== CB5-A2 – Cytochrome b5 heme-binding domain-containing protein in Glycine max ==

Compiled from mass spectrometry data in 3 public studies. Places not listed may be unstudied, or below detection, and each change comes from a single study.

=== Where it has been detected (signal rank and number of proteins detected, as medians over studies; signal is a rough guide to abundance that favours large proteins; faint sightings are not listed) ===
root; #460 of 5500 (1 study)
leaf; #650 of 1900 (1 study)
radicle; #1700 of 3100 (1 study)